== Aspartate/tyrosine/aromatic aminotransferase (FTN_1380) in Francisella tularensis [A0Q7N5] ==

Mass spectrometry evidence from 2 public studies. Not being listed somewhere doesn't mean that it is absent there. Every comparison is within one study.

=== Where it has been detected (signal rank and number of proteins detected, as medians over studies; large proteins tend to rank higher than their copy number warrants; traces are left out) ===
* cultured cells [no. 240 of 1300 (1 study)]

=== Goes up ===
* lpxD1 null mutant vs wild type, both at 21 °C [membrane-enriched fraction of Francisella tularensis subsp. novicida U112 cultures]: 1.6× (n=3)

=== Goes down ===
* lpxD1 null mutant vs wild type, both at 18 °C [membrane-enriched fraction of Francisella tularensis subsp. novicida U112 cultures]: 1.8× (n=3)